Equus caballus GPD2 – glycerol-3-phosphate dehydrogenase 2 (mitochondrial)

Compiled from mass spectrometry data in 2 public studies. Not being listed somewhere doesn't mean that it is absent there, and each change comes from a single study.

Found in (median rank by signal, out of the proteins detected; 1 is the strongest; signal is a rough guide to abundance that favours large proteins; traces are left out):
  left ventricle | no. 430 of 4500 (1 study)
  right ventricle | no. 460 of 4600 (1 study)
  right atrium | no. 500 of 4800 (1 study)
  left atrium | no. 490 of 4500 (1 study)
  deep digital flexor tendon | no. 2600 of 3900 (1 study)
  common digital extensor tendon | no. 2600 of 3800 (1 study)
  superficial digital flexor tendon | no. 3100 of 4600 (1 study)